Title: Interaction partners of N-terminally Strep-HA-tagged UBASH3B in human HEK293 Flp-In T-REx cells

UBASH3B (STS-1, TULA-2) is a tyrosine phosphatase with ubiquitin-binding UBA and SH3 domains that negatively regulates kinase signalling together with CBL-family ubiquitin ligases. The study identified it as a component of the TNF receptor signalling complex. In this experiment, UBASH3B tagged with Strep-HA at its N-terminus was induced with doxycycline in HEK293 Flp-In T-REx cells and affinity-purified. Its co-purifying proteins were compared with those from a tagged GFP control.

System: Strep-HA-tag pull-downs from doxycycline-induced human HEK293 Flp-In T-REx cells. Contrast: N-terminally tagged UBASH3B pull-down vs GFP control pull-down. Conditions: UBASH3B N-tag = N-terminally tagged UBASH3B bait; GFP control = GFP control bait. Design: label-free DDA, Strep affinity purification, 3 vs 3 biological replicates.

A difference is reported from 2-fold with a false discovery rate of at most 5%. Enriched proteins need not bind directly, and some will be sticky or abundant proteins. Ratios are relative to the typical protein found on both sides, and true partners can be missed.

Of 1790 proteins tested, 15 were enriched.

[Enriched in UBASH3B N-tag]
Gene	Protein	Fold change	Same direction in
UBASH3B	Ubiquitin-associated and SH3 domain-containing protein B	18000x	3/3
ANKRD54	Ankyrin repeat domain-containing protein 54	8.2x	3/3
CBX6	Chromobox protein homolog 6	4.6x	3/3
FTO	Alpha-ketoglutarate-dependent dioxygenase FTO	3.3x	3/3
CCT6A	T-complex protein 1 subunit zeta	2.7x	3/3
POLRMT	DNA-directed RNA polymerase, mitochondrial	2.6x	3/3
RECQL4	ATP-dependent DNA helicase Q4	2.4x	3/3
CCT2	T-complex protein 1 subunit beta	2.3x	3/3
TCP1	T-complex protein 1 subunit alpha	2.3x	3/3
CCT5	T-complex protein 1 subunit epsilon	2.2x	3/3
CCT7	T-complex protein 1 subunit eta	2.1x	3/3
CCT8	T-complex protein 1 subunit theta	2x	3/3

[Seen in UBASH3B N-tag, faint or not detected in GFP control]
Symbol	Description	Replicates detected
CBLB	E3 ubiquitin-protein ligase CBL-B	3/3
MED14	Mediator of RNA polymerase II transcription subunit 14	3/3
CBL	E3 ubiquitin-protein ligase CBL	3/3

CBL and CBL-B were detected only with the bait, and ANKRD54 is clearly enriched. Several subunits of the CCT/TRiC chaperonin are modestly enriched, which often reflects folding of an overexpressed bait rather than a signalling partnership.